# Saccharomyces cerevisiae NUR1 (Nuclear rim protein 1)

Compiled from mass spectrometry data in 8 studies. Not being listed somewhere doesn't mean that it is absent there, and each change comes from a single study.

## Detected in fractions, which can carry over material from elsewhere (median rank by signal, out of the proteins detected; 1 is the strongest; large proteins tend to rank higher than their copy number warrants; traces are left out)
  cultured cells, ER membranes, Elo3 immunoisolation: rank 310 of 2100 (1 study)
  cultured cells, ER membranes, Rtn1 immunoisolation: rank 520 of 2300 (1 study)

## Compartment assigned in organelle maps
  nuclear envelope: yeast cells

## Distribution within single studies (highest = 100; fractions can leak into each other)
  fractions of cultured cells: ER membranes, Rtn1 immunoisolation 100, carbonate-washed membranes 44, crude membranes 19, whole 12
  fractions of cultured cells: 6,000 g pellet 100, 3,000 g pellet 58, 1,000 g pellet 28, 12,000 g pellet 26, down to 24,000 g pellet 1

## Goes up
  tunicamycin (4 h) vs untreated [wild-type Saccharomyces cerevisiae cells grown in SCD medium]: quantified only in WT tunicamycin 4 h (n=4)
  2 ug/ml tunicamycin (3 h) vs untreated [whole-cell homogenate of Saccharomyces cerevisiae (strain SSY122) cells grown in SCD medium]: quantified only in tunicamycin (n=3)

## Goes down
  oleate vs glucose as carbon source [whole cells of Saccharomyces cerevisiae strain BY4741]: quantified only in glucose (n=4)

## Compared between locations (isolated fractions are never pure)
  Elo3-isolated ER membranes vs whole cell lysate [Saccharomyces cerevisiae cells expressing Elo3 bait grown in SCD complete medium]: 20× higher (n=3)
  Rtn1-isolated ER membranes vs whole cell lysate [Saccharomyces cerevisiae cells expressing Rtn1 bait grown in SCD complete medium]: 12× higher (n=3)

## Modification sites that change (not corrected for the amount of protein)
  S369 phosphorylation (Q12066): nitrogen starvation vs exponential growth, wild type [Saccharomyces cerevisiae wild-type cells grown in synthetic dextrose complete medium]: 3.6× higher (n=6)
  S417 phosphorylation (Q12066): rapamycin for 1 h vs untreated, in npr1 deletion cells [Saccharomyces cerevisiae cells grown in synthetic dextrose complete medium]: 1.8× higher (n=3)
  S417 phosphorylation (Q12066): nitrogen starvation vs exponential growth, wild type [Saccharomyces cerevisiae wild-type cells grown in synthetic dextrose complete medium]: 2.5× higher (n=6)
  S441 phosphorylation (Q12066): PKA inhibitor vs untreated, in exponential growth [Saccharomyces cerevisiae cells grown in SD medium]: 3.6× higher (n=3)
  S441 phosphorylation (Q12066): heat shock vs exponential growth, both untreated [Saccharomyces cerevisiae cells grown in SD medium]: 4.8× higher (n=3)
  S441 phosphorylation (Q12066): starvation vs exponential growth [Saccharomyces cerevisiae BY4741 cells]: 3× higher (n=2)
  S474 phosphorylation (Q12066): 8 days of starvation vs exponential growth, both untreated [Saccharomyces cerevisiae cells grown in SD medium]: 14× lower (n=3)
  S474 phosphorylation (Q12066): starvation vs exponential growth [Saccharomyces cerevisiae BY4741 cells]: 20× lower (n=2)
  T446 phosphorylation (Q12066): PKA inhibitor vs untreated, in exponential growth [Saccharomyces cerevisiae cells grown in SD medium]: 2.7× higher (n=3)